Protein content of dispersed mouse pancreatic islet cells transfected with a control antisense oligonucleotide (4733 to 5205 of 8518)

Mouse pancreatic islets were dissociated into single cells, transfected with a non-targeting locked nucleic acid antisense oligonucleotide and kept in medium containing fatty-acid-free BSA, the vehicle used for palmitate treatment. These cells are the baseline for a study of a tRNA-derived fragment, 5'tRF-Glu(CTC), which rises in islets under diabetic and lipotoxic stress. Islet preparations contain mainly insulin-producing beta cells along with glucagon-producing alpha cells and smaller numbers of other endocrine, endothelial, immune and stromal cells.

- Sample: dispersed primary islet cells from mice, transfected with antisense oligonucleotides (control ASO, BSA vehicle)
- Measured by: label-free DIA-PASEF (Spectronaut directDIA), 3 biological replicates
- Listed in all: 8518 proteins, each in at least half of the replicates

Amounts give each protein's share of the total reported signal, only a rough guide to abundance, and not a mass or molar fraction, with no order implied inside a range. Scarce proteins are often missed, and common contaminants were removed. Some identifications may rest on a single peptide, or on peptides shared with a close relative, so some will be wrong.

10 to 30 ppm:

- Abca5
- Abcc5
- Abhd11
- Abhd17b
- Abi2
- Abl2
- Acp3
- Acvr1
- Adck5
- Afg2b
- Akap6
- Akr1b8
- Akt3
- Aldh16a1
- Aldh3b1
- Alg14
- Alg3
- Alkbh1
- Als2
- Ankrd13a
- Ap4b1
- Ap4e1
- Aplp1
- Arf3
- Arhgap18
- Arhgef5
- Atpaf1
- B3gat3
- B4galt1
- B4galt3
- Baiap3
- Bbs1
- Bbs2
- Bbs9
- Bcam
- Bltp1
- Bltp3a
- Bop1
- Bpgm
- Brd3
- Brd4
- Btrc
- Ca4
- Cacna1d
- Capn7
- Casp9
- Cat
- Cbx5
- Cc2d2a
- Ccdc186
- Ccdc91
- Ccdc97
- Ccm2
- Ccnh
- Cct6b
- Cd2bp2
- Cd9
- Cdc123
- Cdk13
- Cdk7
- Celf1
- Cep131
- Cers5
- Chd1l
- Chd6
- Chmp2b
- Chpf
- Cic
- Clec16a
- Cnot11
- Cnot2
- Cnot9
- Cnp
- Cnst
- Col18a1
- Col5a2
- Coq3
- Coq5
- Coq8a
- Crtap
- Cspg4
- Ctbp2
- Ctcf
- Ctr9
- Ctsc
- Ctsh
- Ctu1
- Cuzd1
- Cyb561d2
- Cyb5r4
- Cyp4f16
- D3Ertd751e
- D630039A03Rik
- Daam1
- Dbi
- Ddx56
- Dennd1a
- Dgkg
- Dhrs13
- Dhrsx
- Dhx38
- Dhx40
- Dimt1
- Dipk1b
- Dlg3
- Dmap1
- Dnajb2
- Dnajc15
- Dnajc19
- Dnttip1
- Dnttip2
- Dock6
- Dop1a
- Dpagt1
- Dph6
- Dpysl3
- Drap1
- Dus2
- Dusp19
- Dynlrb1
- Edem1
- Efcab7
- Efemp2
- Ehbp1
- Eif1b
- Elmo2
- Elmo3
- Elovl5
- Emc10
- Entpd4
- Epb41l1
- Epb41l2
- Epn2
- Eri3
- Evl
- Exosc3
- Ext2
- Faim
- Fam118a
- Fam50a
- Faxc
- Fbxl18
- Fbxo4
- Fbxo45
- Fbxo9
- Fdx2
- Fer1l6
- Fggy
- Fhl2
- Fpgt
- Fra10ac1
- Fyttd1
- Fzd7
- Gabpb2
- Galnt4
- Gar1
- Gba2
- Gca
- Gfra3
- Ghdc
- Gigyf1
- Glcci1
- Gnl3l
- Gpr89
- Grb7
- Grk5
- Grsf1
- Grtp1
- Gsdmd
- Gsdme
- Gtf2h2
- Gtpbp4
- H2-Aa
- Hacl1
- Hat1
- Hdac3
- Hdac4
- Hdac5
- Heatr6
- Hectd4
- Hepacam2
- Hgh1
- Hlcs
- Hmgb3
- Hpf1
- Ier3ip1
- Ifih1
- Ifitm3
- Ift27
- Ift46
- Ift70a2
- Ikbip
- Ino80
- Inpp5a
- Ipo11
- Ipo9
- Isg15
- Isl1
- Isoc2b
- Itga1
- Jmjd8
- Kat7
- Katnal1
- Kbtbd7
- Kdm4a
- Kdsr
- Kiaa0319l
- Kif1b
- Kras
- Lamtor2
- Lgalsl
- Limch1
- Limk2
- Lmcd1
- Lsm14a
- Map3k4
- Map6
- Mast1
- Max
- Mcur1
- Mdn1
- Med23
- Meis2
- Metap1d
- Mettl1
- Mettl16
- Mfsd8
- Mien1
- Mmaa
- Mon1a
- Morf4l2
- Mphosph8
- Mrm1
- Mrpl14
- Mrpl21
- Mrpl40
- Mrpl44
- Mrps11
- Mrps12
- Mrtfa
- Mrto4
- Msh6
- Mtmr12
- Mtss2
- Mtx3
- Naa40
- Nat9
- Nav1
- Nckipsd
- Ndc1
- Ndel1
- Ndufa1
- Ndufb1
- Ndufc2
- Necap1
- Necap2
- Nedd8
- Negr1
- Nf1
- Nfatc1
- Nfic
- Nipal1
- Nle1
- Nol6
- Nop14
- Nop9
- Nprl3
- Nptxr
- Nrap
- Nrbf2
- Nrxn1
- Nsun6
- Ntan1
- Nudt12
- Nudt13
- Nudt4
- Nudt9
- Numb
- Or5k16
- Otub2
- P3h4
- P4ha2
- Pabir1
- Palld
- Parl
- Patj
- Pcbd2
- Pdcd2
- Pdlim3
- Pex10
- Pex3
- Pgap4
- Pggt1b
- Pgls
- Phax
- Phf14
- Pigh
- Pih1d1
- Pik3r1
- Plekhg3
- Plod2
- Pnpla8
- Podxl
- Polr1a
- Polr2e
- Polr2h
- Polr3a
- Ppcs
- Ppih
- Ppil2
- Ppp1r12b
- Ppp1r8
- Ppp3cc
- Prdm2
- Psen1
- Ptprm
- Pum2
- Pus3
- Pus7
- Pvr
- Pwp2
- Pxmp4
- Q8WUR0, Protein C19orf12 homolog
- Q922M7, Ashwin
- Qrich1
- Rab11a
- Rab5if
- Rab6b
- Rab8b
- Rab9a
- Rab9b
- Rad17
- Ralgapa2
- Rapgef1
- Rapgef2
- Rbfox2
- Rbm33
- Rbpj
- Rcan3
- Rcc1l
- Rchy1
- Rcl1
- Reep6
- Reg2
- Rell1
- Retn
- Rfc5
- Rfesd
- Rgp1
- Rnf113a2
- Rnf128
- Rnf13
- Rnf34
- Rpgr
- Rpl32-ps
- Rps6kc1
- Rrm2b
- RtcA
- S100a9
- Samd4b
- Samd8
- Sap130
- Sap30
- Sap30l
- Scamp5
- Scnn1b
- Sec22a
- Setd6
- Sf3b6
- Sgpp1
- Sh2b1
- Sirt1
- Sirt3
- Slc11a2
- Slc23a2
- Slc25a36
- Slc25a46
- Slc25a53
- Slc43a2
- Slc6a15
- Slc7a5
- Slc9c1
- Slitrk6
- Smg9
- Smpd4
- Smyd3
- Snx24
- Snx7
- Sowahc
- Spag7
- Spint2
- Sppl2a
- Srcap
- Srr
- Ssh3
- Stim2
- Stxbp5l
- Sumo1
- Sun2
- Syt1
- Szt2
- Tasp1
- Tax1bp1
- Tbc1d16
- Tbc1d23
- Tbk1
- Tbl3
- Tdg
- Tfb1m
- Timp3
- Tlcd1
- Tlk1
- Tmem120a
- Tmem231
- Tmem254
- Tmem62
- Tmem68
- Tnfaip8
- Tor2a
- Tprg1l
- Tpst1
- Trappc2
- Trim2
- Trim21
- Trim34a
- Trmt112
- Trp53i11
- Trub1
- Tspan9
- Ttc33
- Ttc5
- Ttn
- Txndc15
- Txnip
- Txnl4a
- Ubap1
- Ube2e1
- Ube2j2
- Ube2v2
- Ubr2
- Ubtf
- Ubxn10
- Uqcrh
- Usp27x
- Usp3
- Utp6
- Vhl
- Virma
- Vmn1r66
- Vps13d
- Vps25
- Vps37a
- Vsig10
- Wac
- Washc3
- Wdr45b
- Wnk4
- Xpc
- Ypel5
- Ythdc2
- Zc3h13
- Zc3hc1
- Zdhhc17
- Zdhhc3
- Zfand2b
- Zfyve1
- Zfyve16
- Zfyve21
- Zgpat
- Zmat2
- Zmynd8
- Znf598
- Znf830